Os05g0373400 (Os05g0373400 protein), Oryza sativa

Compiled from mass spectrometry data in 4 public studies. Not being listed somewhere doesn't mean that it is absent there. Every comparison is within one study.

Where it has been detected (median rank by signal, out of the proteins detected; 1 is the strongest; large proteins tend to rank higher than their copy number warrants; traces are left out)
* leaf | no. 2800 of 7500 (3 studies, 2500 to 3700)
* shoot (Oryza sativa with Rhizoctonia solani) | no. 3000 of 4300 (1 study)
* shoot | no. 3000 of 4300 (1 study)

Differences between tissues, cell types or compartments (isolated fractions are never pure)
* seed vs leaf — Oryza sativa — 2.2x lower (n=3)